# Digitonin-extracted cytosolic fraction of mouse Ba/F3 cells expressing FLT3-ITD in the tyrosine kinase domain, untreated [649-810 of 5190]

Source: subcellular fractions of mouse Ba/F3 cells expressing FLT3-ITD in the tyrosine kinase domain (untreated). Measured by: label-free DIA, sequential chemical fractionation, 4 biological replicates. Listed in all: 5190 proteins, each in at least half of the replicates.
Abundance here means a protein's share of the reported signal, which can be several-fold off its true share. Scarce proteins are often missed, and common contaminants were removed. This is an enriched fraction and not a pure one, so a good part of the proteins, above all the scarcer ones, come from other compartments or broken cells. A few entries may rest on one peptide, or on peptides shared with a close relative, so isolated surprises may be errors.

{"Gene name": "Coro1b", "Amount (ppm)": 220, "Detected in": "4/4", "Annotated in": "cytoplasm and cytoskeleton"}
{"Gene name": "Etf1", "Amount (ppm)": 220, "Detected in": "4/4", "Annotated in": "cytoplasm"}
{"Gene name": "Ets1", "Amount (ppm)": 220, "Detected in": "4/4", "Annotated in": "nucleus and cytoplasm"}
{"Gene name": "Ppm1g", "Amount (ppm)": 220, "Detected in": "4/4", "Annotated in": "nucleus and membrane"}
{"Gene name": "Alad", "Amount (ppm)": 220, "Detected in": "4/4", "Annotated in": "cytoplasm and cytosol"}
{"Gene name": "Farsb", "Amount (ppm)": 220, "Detected in": "4/4", "Annotated in": "cytoplasm"}
{"Gene name": "Capn1", "Amount (ppm)": 220, "Detected in": "4/4", "Annotated in": "cytoplasm and cell membrane"}
{"Gene name": "Thumpd1", "Amount (ppm)": 220, "Detected in": "4/4", "Annotated in": ""}
{"Gene name": "Sf3b1", "Amount (ppm)": 220, "Detected in": "4/4", "Annotated in": "nucleus"}
{"Gene name": "Mrps18b", "Amount (ppm)": 220, "Detected in": "3/4", "Annotated in": "mitochondrion"}
{"Gene name": "Anxa4", "Amount (ppm)": 220, "Detected in": "4/4", "Annotated in": "zymogen granule membrane"}
{"Gene name": "Uba6", "Amount (ppm)": 220, "Detected in": "4/4", "Annotated in": ""}
{"Gene name": "Gys1", "Amount (ppm)": 220, "Detected in": "4/4", "Annotated in": ""}
{"Gene name": "Cycs", "Amount (ppm)": 210, "Detected in": "4/4", "Annotated in": "mitochondrion"}
{"Gene name": "Rnaseh2c", "Amount (ppm)": 210, "Detected in": "4/4", "Annotated in": "nucleus"}
{"Gene name": "Coro1c", "Amount (ppm)": 210, "Detected in": "4/4", "Annotated in": "cell membrane and cell projection"}
{"Gene name": "Rida", "Amount (ppm)": 210, "Detected in": "4/4", "Annotated in": "cytoplasm and nucleus"}
{"Gene name": "Ecpas", "Amount (ppm)": 210, "Detected in": "4/4", "Annotated in": "endoplasmic reticulum and endosome"}
{"Gene name": "Kpna3", "Amount (ppm)": 210, "Detected in": "4/4", "Annotated in": "cytoplasm and nucleus"}
{"Gene name": "Actbl2", "Amount (ppm)": 210, "Detected in": "4/4", "Annotated in": "cytoplasm and cytoskeleton"}
{"Gene name": "Nono", "Amount (ppm)": 210, "Detected in": "4/4", "Annotated in": "nucleus and nucleolus"}
{"Gene name": "Prpsap1", "Amount (ppm)": 210, "Detected in": "4/4", "Annotated in": ""}
{"Gene name": "Vat1", "Amount (ppm)": 210, "Detected in": "4/4", "Annotated in": "cytoplasm and mitochondrion"}
{"Gene name": "U2af2", "Amount (ppm)": 210, "Detected in": "4/4", "Annotated in": "nucleus"}
{"Gene name": "Nudt16", "Amount (ppm)": 210, "Detected in": "4/4", "Annotated in": "nucleus and nucleolus"}
{"Gene name": "Psmb3", "Amount (ppm)": 210, "Detected in": "4/4", "Annotated in": "cytoplasm and nucleus"}
{"Gene name": "Hnrnpll", "Amount (ppm)": 210, "Detected in": "4/4", "Annotated in": ""}
{"Gene name": "Rbbp7", "Amount (ppm)": 210, "Detected in": "4/4", "Annotated in": "nucleus"}
{"Gene name": "Atxn2l", "Amount (ppm)": 210, "Detected in": "4/4", "Annotated in": "membrane and cytoplasm"}
{"Gene name": "Sec23b", "Amount (ppm)": 210, "Detected in": "4/4", "Annotated in": "cytoplasmic vesicle and copii-coated vesicle membrane"}
{"Gene name": "Ifitm3", "Amount (ppm)": 210, "Detected in": "4/4", "Annotated in": "cell membrane and late endosome membrane"}
{"Gene name": "Vcl", "Amount (ppm)": 210, "Detected in": "4/4", "Annotated in": "cell membrane and cell junction"}
{"Gene name": "Dnm1l", "Amount (ppm)": 210, "Detected in": "4/4", "Annotated in": "cytoplasm and cytosol"}
{"Gene name": "Ctsz", "Amount (ppm)": 210, "Detected in": "4/4", "Annotated in": "lysosome"}
{"Gene name": "Psmd8", "Amount (ppm)": 210, "Detected in": "4/4", "Annotated in": ""}
{"Gene name": "Smyd5", "Amount (ppm)": 210, "Detected in": "4/4", "Annotated in": "cytoplasm"}
{"Gene name": "Sdf2l1", "Amount (ppm)": 210, "Detected in": "4/4", "Annotated in": "endoplasmic reticulum"}
{"Gene name": "Prkar2b", "Amount (ppm)": 200, "Detected in": "4/4", "Annotated in": "cytoplasm and cell membrane"}
{"Gene name": "Gtf2f2", "Amount (ppm)": 200, "Detected in": "4/4", "Annotated in": "nucleus"}
{"Gene name": "Fam107b", "Amount (ppm)": 200, "Detected in": "4/4", "Annotated in": ""}
{"Gene name": "Thop1", "Amount (ppm)": 200, "Detected in": "4/4", "Annotated in": "cytoplasm"}
{"Gene name": "Capns1", "Amount (ppm)": 200, "Detected in": "4/4", "Annotated in": "cytoplasm and cell membrane"}
{"Gene name": "Rnaseh2a", "Amount (ppm)": 200, "Detected in": "4/4", "Annotated in": "nucleus"}
{"Gene name": "Nmral1", "Amount (ppm)": 200, "Detected in": "4/4", "Annotated in": "cytoplasm and perinuclear region"}
{"Gene name": "Psma7", "Amount (ppm)": 200, "Detected in": "4/4", "Annotated in": "cytoplasm and nucleus"}
{"Gene name": "Ppp6r3", "Amount (ppm)": 200, "Detected in": "4/4", "Annotated in": "cytoplasm and nucleus"}
{"Gene name": "Rrm1", "Amount (ppm)": 200, "Detected in": "4/4", "Annotated in": "cytoplasm"}
{"Gene name": "Cdk4", "Amount (ppm)": 200, "Detected in": "4/4", "Annotated in": "cytoplasm and nucleus"}
{"Gene name": "Necap2", "Amount (ppm)": 200, "Detected in": "4/4", "Annotated in": "cytoplasmic vesicle and clathrin-coated vesicle membrane"}
{"Gene name": "Exosc4", "Amount (ppm)": 200, "Detected in": "4/4", "Annotated in": "cytoplasm and nucleus"}
{"Gene name": "Cpne2", "Amount (ppm)": 200, "Detected in": "4/4", "Annotated in": "cytoplasm and nucleus"}
{"Gene name": "Dpy30", "Amount (ppm)": 200, "Detected in": "4/4", "Annotated in": "nucleus and Golgi"}
{"Gene name": "Pitpna", "Amount (ppm)": 200, "Detected in": "4/4", "Annotated in": "cytoplasm and nucleus"}
{"Gene name": "Gzmb", "Amount (ppm)": 200, "Detected in": "4/4", "Annotated in": "secreted and cytolytic granule"}
{"Gene name": "Srsf5", "Amount (ppm)": 200, "Detected in": "4/4", "Annotated in": "nucleus"}
{"Gene name": "Tsta3", "Amount (ppm)": 200, "Detected in": "4/4", "Annotated in": ""}
{"Gene name": "Psme2", "Amount (ppm)": 200, "Detected in": "4/4", "Annotated in": ""}
{"Gene name": "Eif2s2", "Amount (ppm)": 200, "Detected in": "4/4", "Annotated in": "cytoplasm and cytosol"}
{"Gene name": "Acyp1", "Amount (ppm)": 200, "Detected in": "4/4", "Annotated in": ""}
{"Gene name": "Chmp4b", "Amount (ppm)": 200, "Detected in": "4/4", "Annotated in": "cytoplasm and cytosol"}
{"Gene name": "Nhlrc2", "Amount (ppm)": 200, "Detected in": "4/4", "Annotated in": "cytoplasm and cytosol"}
{"Gene name": "Bzw2", "Amount (ppm)": 200, "Detected in": "4/4", "Annotated in": ""}
{"Gene name": "Sptbn1", "Amount (ppm)": 200, "Detected in": "4/4", "Annotated in": "cytoplasm and cytoskeleton"}
{"Gene name": "Mapk14", "Amount (ppm)": 200, "Detected in": "4/4", "Annotated in": "cytoplasm and nucleus"}
{"Gene name": "M6pr", "Amount (ppm)": 200, "Detected in": "4/4", "Annotated in": "lysosome"}
{"Gene name": "Pycr3", "Amount (ppm)": 200, "Detected in": "4/4", "Annotated in": "cytoplasm"}
{"Gene name": "Swi5", "Amount (ppm)": 200, "Detected in": "4/4", "Annotated in": "nucleus"}
{"Gene name": "Hat1", "Amount (ppm)": 200, "Detected in": "4/4", "Annotated in": "nucleus and mitochondrion"}
{"Gene name": "Asl", "Amount (ppm)": 190, "Detected in": "4/4", "Annotated in": ""}
{"Gene name": "Sh3bgrl3", "Amount (ppm)": 190, "Detected in": "4/4", "Annotated in": "cytoplasm and cytosol"}
{"Gene name": "Pbdc1", "Amount (ppm)": 190, "Detected in": "4/4", "Annotated in": ""}
{"Gene name": "Usp5", "Amount (ppm)": 190, "Detected in": "4/4", "Annotated in": "cytoplasm and stress granule"}
{"Gene name": "Cpsf6", "Amount (ppm)": 190, "Detected in": "4/4", "Annotated in": "nucleus and nucleoplasm"}
{"Gene name": "Uba3", "Amount (ppm)": 190, "Detected in": "4/4", "Annotated in": ""}
{"Gene name": "Dctn2", "Amount (ppm)": 190, "Detected in": "4/4", "Annotated in": "cytoplasm and cytoskeleton"}
{"Gene name": "Impa2", "Amount (ppm)": 190, "Detected in": "4/4", "Annotated in": "cytoplasm"}
{"Gene name": "Pnp", "Amount (ppm)": 190, "Detected in": "4/4", "Annotated in": "cytoplasm"}
{"Gene name": "Sugt1", "Amount (ppm)": 190, "Detected in": "4/4", "Annotated in": "cytoplasm and nucleus"}
{"Gene name": "Zc3h15", "Amount (ppm)": 190, "Detected in": "4/4", "Annotated in": "cytoplasm and nucleus"}
{"Gene name": "Dnph1", "Amount (ppm)": 190, "Detected in": "4/4", "Annotated in": "cytoplasm and nucleus"}
{"Gene name": "Hars", "Amount (ppm)": 190, "Detected in": "4/4", "Annotated in": ""}
{"Gene name": "Ube2c", "Amount (ppm)": 190, "Detected in": "4/4", "Annotated in": ""}
{"Gene name": "Mycbp", "Amount (ppm)": 190, "Detected in": "4/4", "Annotated in": "cytoplasm and nucleus"}
{"Gene name": "Psmf1", "Amount (ppm)": 190, "Detected in": "4/4", "Annotated in": "cytoplasm and endoplasmic reticulum"}
{"Gene name": "Pfdn2", "Amount (ppm)": 190, "Detected in": "4/4", "Annotated in": "nucleus and cytoplasm"}
{"Gene name": "Arpc5l", "Amount (ppm)": 190, "Detected in": "4/4", "Annotated in": "cytoplasm and cytoskeleton"}
{"Gene name": "Kif5b", "Amount (ppm)": 190, "Detected in": "4/4", "Annotated in": "cytoplasm and cytoskeleton"}
{"Gene name": "Npepps", "Amount (ppm)": 190, "Detected in": "4/4", "Annotated in": "cytoplasm and cytosol"}
{"Gene name": "Stat1", "Amount (ppm)": 190, "Detected in": "4/4", "Annotated in": "cytoplasm and nucleus"}
{"Gene name": "Stxbp2", "Amount (ppm)": 190, "Detected in": "4/4", "Annotated in": ""}
{"Gene name": "Shmt1", "Amount (ppm)": 190, "Detected in": "4/4", "Annotated in": "cytoplasm"}
{"Gene name": "G3bp2", "Amount (ppm)": 190, "Detected in": "4/4", "Annotated in": "cytoplasm and stress granule"}
{"Gene name": "Srsf1", "Amount (ppm)": 190, "Detected in": "4/4", "Annotated in": "cytoplasm and nucleus"}
{"Gene name": "Sgta", "Amount (ppm)": 190, "Detected in": "4/4", "Annotated in": "cytoplasm and nucleus"}
{"Gene name": "Dnaja2", "Amount (ppm)": 190, "Detected in": "4/4", "Annotated in": "membrane"}
{"Gene name": "Eif5b", "Amount (ppm)": 190, "Detected in": "4/4", "Annotated in": "cytoplasm"}
{"Gene name": "Pcmt1", "Amount (ppm)": 190, "Detected in": "4/4", "Annotated in": "cytoplasm and cytosol"}
{"Gene name": "Arhgap1", "Amount (ppm)": 190, "Detected in": "4/4", "Annotated in": "cytoplasm"}
{"Gene name": "Srsf11", "Amount (ppm)": 190, "Detected in": "4/4", "Annotated in": ""}
{"Gene name": "Farsa", "Amount (ppm)": 180, "Detected in": "4/4", "Annotated in": "cytoplasm"}
{"Gene name": "Nnt", "Amount (ppm)": 180, "Detected in": "2/4", "Annotated in": "mitochondrion"}
{"Gene name": "Ctps1", "Amount (ppm)": 180, "Detected in": "4/4", "Annotated in": "cytoplasm and cytosol"}
{"Gene name": "Mat2b", "Amount (ppm)": 180, "Detected in": "4/4", "Annotated in": ""}
{"Gene name": "Snx12", "Amount (ppm)": 180, "Detected in": "4/4", "Annotated in": "membrane"}
{"Gene name": "Stk26", "Amount (ppm)": 180, "Detected in": "4/4", "Annotated in": "cytoplasm and Golgi"}
{"Gene name": "Dock2", "Amount (ppm)": 180, "Detected in": "4/4", "Annotated in": "endomembrane system and cytoplasm"}
{"Gene name": "Lamtor5", "Amount (ppm)": 180, "Detected in": "4/4", "Annotated in": "lysosome and cytoplasm"}
{"Gene name": "Wdr61", "Amount (ppm)": 180, "Detected in": "4/4", "Annotated in": ""}
{"Gene name": "Wipf1", "Amount (ppm)": 180, "Detected in": "4/4", "Annotated in": "cytoplasmic vesicle and cytoplasm"}
{"Gene name": "Hddc2", "Amount (ppm)": 180, "Detected in": "4/4", "Annotated in": ""}
{"Gene name": "S100a10", "Amount (ppm)": 180, "Detected in": "4/4", "Annotated in": ""}
{"Gene name": "Usp4", "Amount (ppm)": 180, "Detected in": "4/4", "Annotated in": "cytoplasm and nucleus"}
{"Gene name": "Sf3b2", "Amount (ppm)": 180, "Detected in": "4/4", "Annotated in": "nucleus"}
{"Gene name": "Nmt1", "Amount (ppm)": 180, "Detected in": "4/4", "Annotated in": "cytoplasm and cytosol"}
{"Gene name": "Isoc1", "Amount (ppm)": 180, "Detected in": "4/4", "Annotated in": ""}
{"Gene name": "Efhd2", "Amount (ppm)": 180, "Detected in": "4/4", "Annotated in": "membrane raft"}
{"Gene name": "Gmppb", "Amount (ppm)": 180, "Detected in": "4/4", "Annotated in": "cytoplasm"}
{"Gene name": "Ndufs4", "Amount (ppm)": 180, "Detected in": "2/4", "Annotated in": "mitochondrion"}
{"Gene name": "Cbx3", "Amount (ppm)": 180, "Detected in": "4/4", "Annotated in": "nucleus"}
{"Gene name": "Jpt2", "Amount (ppm)": 180, "Detected in": "4/4", "Annotated in": "cytoplasm and nucleus"}
{"Gene name": "Pdcd6", "Amount (ppm)": 180, "Detected in": "4/4", "Annotated in": "endoplasmic reticulum and cytoplasmic vesicle"}
{"Gene name": "Tnpo3", "Amount (ppm)": 180, "Detected in": "4/4", "Annotated in": "nucleus and cytoplasm"}
{"Gene name": "Snrpe", "Amount (ppm)": 180, "Detected in": "4/4", "Annotated in": "cytoplasm and cytosol"}
{"Gene name": "Dctpp1", "Amount (ppm)": 180, "Detected in": "4/4", "Annotated in": "cytoplasm and cytosol"}
{"Gene name": "Naa50", "Amount (ppm)": 180, "Detected in": "4/4", "Annotated in": "cytoplasm and nucleus"}
{"Gene name": "Sptan1", "Amount (ppm)": 180, "Detected in": "4/4", "Annotated in": "cytoplasm and cytoskeleton"}
{"Gene name": "Pygb", "Amount (ppm)": 180, "Detected in": "4/4", "Annotated in": ""}
{"Gene name": "Copb1", "Amount (ppm)": 180, "Detected in": "4/4", "Annotated in": "cytoplasm and Golgi"}
{"Gene name": "Hdlbp", "Amount (ppm)": 180, "Detected in": "4/4", "Annotated in": "cytoplasm and nucleus"}
{"Gene name": "Mybbp1a", "Amount (ppm)": 180, "Detected in": "4/4", "Annotated in": "nucleus and nucleolus"}
{"Gene name": "Memo1", "Amount (ppm)": 180, "Detected in": "4/4", "Annotated in": ""}
{"Gene name": "Cdv3", "Amount (ppm)": 180, "Detected in": "4/4", "Annotated in": "cytoplasm"}
{"Gene name": "Aldh9a1", "Amount (ppm)": 180, "Detected in": "4/4", "Annotated in": "cytoplasm and cytosol"}
{"Gene name": "Ppil1", "Amount (ppm)": 180, "Detected in": "4/4", "Annotated in": "nucleus"}
{"Gene name": "Bag6", "Amount (ppm)": 180, "Detected in": "4/4", "Annotated in": "cytoplasm and cytosol"}
{"Gene name": "Acaca", "Amount (ppm)": 180, "Detected in": "4/4", "Annotated in": "cytoplasm and cytosol"}
{"Gene name": "Ufc1", "Amount (ppm)": 180, "Detected in": "4/4", "Annotated in": ""}
{"Gene name": "Atxn10", "Amount (ppm)": 170, "Detected in": "4/4", "Annotated in": "cytoplasm and perinuclear region"}
{"Gene name": "Sep-01", "Amount (ppm)": 170, "Detected in": "4/4", "Annotated in": ""}
{"Gene name": "Pygm", "Amount (ppm)": 170, "Detected in": "3/4", "Annotated in": ""}
{"Gene name": "Ncaph2", "Amount (ppm)": 170, "Detected in": "4/4", "Annotated in": "nucleus"}
{"Gene name": "Lsm14a", "Amount (ppm)": 170, "Detected in": "4/4", "Annotated in": "cytoplasm and p-body"}
{"Gene name": "Cdk6", "Amount (ppm)": 170, "Detected in": "4/4", "Annotated in": "cytoplasm and nucleus"}
{"Gene name": "Lig1", "Amount (ppm)": 170, "Detected in": "4/4", "Annotated in": "nucleus"}
{"Gene name": "Rnpep", "Amount (ppm)": 170, "Detected in": "4/4", "Annotated in": "secreted"}
{"Gene name": "Eloc", "Amount (ppm)": 170, "Detected in": "4/4", "Annotated in": "nucleus"}
{"Gene name": "Arpp19", "Amount (ppm)": 170, "Detected in": "4/4", "Annotated in": "cytoplasm"}
{"Gene name": "Frg1", "Amount (ppm)": 170, "Detected in": "4/4", "Annotated in": "nucleus and cajal body"}
{"Gene name": "Xrn2", "Amount (ppm)": 170, "Detected in": "4/4", "Annotated in": "nucleus and nucleolus"}
{"Gene name": "Vps26a", "Amount (ppm)": 170, "Detected in": "4/4", "Annotated in": "cytoplasm and endosome membrane"}
{"Gene name": "Mapre1", "Amount (ppm)": 170, "Detected in": "4/4", "Annotated in": "cytoplasm and cytoskeleton"}
{"Gene name": "Bmp2k", "Amount (ppm)": 170, "Detected in": "4/4", "Annotated in": "nucleus"}
{"Gene name": "Ptma", "Amount (ppm)": 170, "Detected in": "4/4", "Annotated in": "nucleus"}
{"Gene name": "Sumo1", "Amount (ppm)": 170, "Detected in": "4/4", "Annotated in": "nucleus and cytoplasm"}
{"Gene name": "Blvra", "Amount (ppm)": 170, "Detected in": "4/4", "Annotated in": "cytoplasm and cytosol"}
{"Gene name": "Prrc1", "Amount (ppm)": 170, "Detected in": "4/4", "Annotated in": "Golgi and cytoplasm"}
{"Gene name": "Pdap1", "Amount (ppm)": 170, "Detected in": "4/4", "Annotated in": ""}
{"Gene name": "Xpot", "Amount (ppm)": 170, "Detected in": "4/4", "Annotated in": "nucleus and cytoplasm"}
{"Gene name": "Apaf1", "Amount (ppm)": 170, "Detected in": "4/4", "Annotated in": "cytoplasm"}
{"Gene name": "Eif3h", "Amount (ppm)": 170, "Detected in": "4/4", "Annotated in": "cytoplasm"}
{"Gene name": "Tsnax", "Amount (ppm)": 170, "Detected in": "4/4", "Annotated in": "cytoplasm and perinuclear region"}
{"Gene name": "Naa15", "Amount (ppm)": 170, "Detected in": "4/4", "Annotated in": "cytoplasm and nucleus"}